## prx-19 – Putative peroxisomal biogenesis factor 19, Caenorhabditis elegans

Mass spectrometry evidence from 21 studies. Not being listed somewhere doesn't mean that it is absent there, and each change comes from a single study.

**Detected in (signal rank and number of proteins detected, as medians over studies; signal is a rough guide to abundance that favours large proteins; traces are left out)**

• whole body; rank 1600 of 4900 (6 studies, 610 to 2900)
• whole animal; rank 1500 of 4300 (3 studies, 930 to 3500)
• embryo; rank 1100 of 1900 (1 study)
• larva; rank 1500 of 3300 (1 study)
• gonad; rank 1400 of 2500 (1 study)
• young adult; rank 2000 of 5200 (2 studies, 1900 to 2200)
• whole organism; rank 1800 of 3800 (5 studies, 490 to 1900)
• dauer larva; rank 1700 of 3100 (1 study)

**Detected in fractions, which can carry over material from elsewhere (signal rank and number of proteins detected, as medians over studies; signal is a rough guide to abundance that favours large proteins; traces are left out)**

• whole-animal lysate, soluble fraction; rank 660 of 4000 (1 study)

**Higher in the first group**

• day 5 vs day 1 of adulthood, wild type, in whole adult C. elegans worms: 1.7x (n=4)

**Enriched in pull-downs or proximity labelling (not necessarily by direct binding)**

• GCN-1 pull-down vs N2 control, in GFP-Trap pull-downs from Caenorhabditis elegans: 23x (n=3)